== Polar metabolites in serum of male Swiss Webster mice mono-colonized with Bacteroides thetaiotaomicron ==

Germ-free Swiss Webster mice were colonized by gavage with a single gut bacterium, Bacteroides thetaiotaomicron, a common polysaccharide-degrading gut commensal. After four weeks on standard chow, serum was collected and profiled by HILIC LC-MS in positive mode. Compounds were named by matching retention time and mass to a library of authentic standards.

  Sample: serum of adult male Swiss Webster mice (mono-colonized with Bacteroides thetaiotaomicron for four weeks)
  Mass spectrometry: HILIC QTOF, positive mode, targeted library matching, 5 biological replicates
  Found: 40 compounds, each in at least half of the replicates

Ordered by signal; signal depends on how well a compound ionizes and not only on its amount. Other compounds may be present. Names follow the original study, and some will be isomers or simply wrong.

  Glycerophosphocholine
  Choline
  Betaine
  Creatine
  Creatinine
  Lysine
  Trigonelline
  Arginine
  Leucine or Norleucine
  Histidine
  Phenylalanine
  Allo-isoleucine or Isoleucine
  Methionine
  Glutamine
  N6,N6,N6-Trimethyllysine
  Ornithine
  Tryptophan
  Citrulline
  1-Methylnicotinamide
  MG 18:1
  Alanine
  4-Guanidinobutanoic acid
  Threonine
  Taurocholic acid
  Glutamic acid
  Serine
  Serotonin
  N6-Isopentenyladenine
  Linolenic acid
  1-Aminocyclopropane-1-carboxylic acid
  Hypoxanthine; seen in 3 of 5
  Putrescine
  Cytidine
  Inosine
  Asparagine
  Histamine
  Tauroursodeoxycholic acid
  25-Hydroxycholesterol
  Adipic acid
  Ursocholic acid; seen in 3 of 5

Choline-related compounds lead the list: glycerophosphocholine, choline and betaine, followed by creatine and creatinine, with the usual circulating amino acids further down. Taurocholic acid and tauroursodeoxycholic acid point to conjugated bile acids reaching the circulation. Names come from retention-time and mass matching alone, so isomers can be confused.